Tmem51 (Transmembrane protein 51) in Mus musculus

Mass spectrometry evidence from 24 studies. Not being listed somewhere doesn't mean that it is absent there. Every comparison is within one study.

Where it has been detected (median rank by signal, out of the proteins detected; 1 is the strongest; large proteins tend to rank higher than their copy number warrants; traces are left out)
  mast cells — #1700 of 6600 (1 study)
  small intestine epithelium — #2900 of 4900 (1 study)
  stomach — #4600 of 8000 (2 studies, 4500 to 4600)
  liver sinusoidal endothelial cells — #4100 of 6500 (1 study)
  spinal cord macrophages — #4800 of 8400 (1 study)
  colon epithelial cells — #4700 of 6800 (1 study)
  pancreas — #5500 of 7900 (1 study)
  brain — #6700 of 9900 (1 study)

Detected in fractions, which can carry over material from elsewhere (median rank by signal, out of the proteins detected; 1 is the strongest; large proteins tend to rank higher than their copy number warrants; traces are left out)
  B16-F1R2 cells, extracellular vesicles — #260 of 1500 (1 study)
  B16-F1 cells, extracellular vesicles — #290 of 1500 (1 study)
  dermal microvascular endothelial cells, extracellular vesicles — #710 of 3300 (1 study)

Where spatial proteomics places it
  plasma membrane — kidney, liver

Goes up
  Compound 27 Elovl1 inhibitor (7 days) vs vehicle [membrane fraction of bone marrow cells from INR leukemic mice co-cultured with bone marrow endothelial cells]: 2.4-fold (n=3)
  wild-type Citrobacter rodentium infection vs uninfected [intestinal epithelial cells isolated from the colon of mice]: 1.5-fold (n=2)
  4 weeks vs 1 week of age [kidney of C57BL/6J mice]: 2.1-fold (n=10)
  hepatocyte Tsc1 knockout with RagA GTP vs wild type [livers of adult female mice after 24 h fasting]: 1.3-fold (n=4)
  osmotic stress (sucrose 450 mosm/L, 24 h) vs control medium, both mock transfected [mouse embryonic fibroblast (MEF) cells]: quantified only in mock osmotic (n=5)

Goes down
  methyl beta-cyclodextrin (24 h) vs vehicle [membrane fraction of bone marrow cells from INR leukemic mice cultured ex vivo]: 1.5-fold (n=3)
  Pkp2 conditional knockout vs control [right ventricle of mice]: 1.9-fold (n=5)

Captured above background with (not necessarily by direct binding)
  FZD4-BioID pull-down vs GFP-BioID pull-down [streptavidin pull-downs of V5-FZD4-BioID from mouse bEnd.3 brain endothelial cells vs streptavidin pull-downs of GFP-BioID from mouse bEnd.3 brain endothelial cells]: 21-fold (n=2)

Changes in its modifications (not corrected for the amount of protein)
  S114 phosphorylation (Q99LG1): Ybx1 shRNA knockdown vs non-targeting shRNA [mouse Ba/F3 pro-B cells expressing JAK2 V617F]: 1.6-fold lower (n=4)
  S114 phosphorylation (Q99LG1): HBSS starvation (1 h) vs fed DMEM, in ULK1-re-expressing cells [ULK1/ULK2 double knockout mouse embryonic fibroblasts]: 1.7-fold lower (n=5)
  S114 phosphorylation (Q99LG1): ErbB2 knock-in with ERRα knockout vs wild type [hearts of 15-week-old male FVB mice]: 2.3-fold higher (n=5)
  S129 phosphorylation (Q99LG1): etoposide (0.5 µM, 4 h) vs untreated [mouse embryonic stem cells grown in SILAC medium]: 3-fold higher (n=2)
  S151 phosphorylation (Q99LG1): ruxolitinib and EPO vs EPO alone, wild-type JAK2 [mouse Ba/F3 pro-B cells expressing JAK2]: quantified only in WT RUX+EPO (n=4)
  S151 phosphorylation (Q99LG1): 72 h of epiblast-like cell induction vs untreated [mouse embryonic stem cells (E14TG2a) differentiated towards epiblast-like cells]: 5.8-fold lower (n=4)
  S151 phosphorylation (UID125305): 0.1 Gy X-rays vs unirradiated, 0.5 h after irradiation [mouse IB10 embryonic stem cells]: 1.8-fold lower (n=6)
  S156 phosphorylation (Q99LG1): ruxolitinib and EPO vs EPO alone, wild-type JAK2 [mouse Ba/F3 pro-B cells expressing JAK2]: quantified only in WT RUX+EPO (n=4)
  S156 phosphorylation (Q99LG1): MEK inhibitor vs DMSO [mouse Ba/F3 pro-B cells expressing JAK2 V617F]: quantified only in DMSO (n=4)
  S156 phosphorylation (Q99LG1): 24 h of epiblast-like cell induction vs untreated [mouse embryonic stem cells (E14TG2a) differentiated towards epiblast-like cells]: 4.6-fold lower (n=4)
  S156 phosphorylation (Q99LG1): 72 h of epiblast-like cell induction vs untreated [mouse embryonic stem cells (E14TG2a) differentiated towards epiblast-like cells]: 7.7-fold lower (n=4)
  S159 phosphorylation (Q99LG1): Ybx1 shRNA knockdown vs non-targeting shRNA [mouse Ba/F3 pro-B cells expressing JAK2 V617F]: 3-fold lower (n=4)
  S159 phosphorylation (Q99LG1): 72 h of epiblast-like cell induction vs untreated [mouse embryonic stem cells (E14TG2a) differentiated towards epiblast-like cells]: 5.8-fold lower (n=4)
  S178 phosphorylation (Q99LG1): Ybx1 shRNA knockdown vs non-targeting shRNA [mouse Ba/F3 pro-B cells expressing JAK2 V617F]: 2.7-fold lower (n=4)
  Y130 phosphorylation (Q99LG1): cisplatin (5 µM, 4 h) vs untreated [mouse embryonic stem cells grown in SILAC medium]: 1.6-fold higher (n=6)
  Y130 phosphorylation (Q99LG1): etoposide (0.5 µM, 4 h) vs untreated [mouse embryonic stem cells grown in SILAC medium]: 3-fold higher (n=2)
  Y157 phosphorylation (Q99LG1): ruxolitinib and EPO vs EPO alone, wild-type JAK2 [mouse Ba/F3 pro-B cells expressing JAK2]: quantified only in WT RUX+EPO (n=4)
  Y157 phosphorylation (Q99LG1): MEK inhibitor vs DMSO [mouse Ba/F3 pro-B cells expressing JAK2 V617F]: quantified only in DMSO (n=4)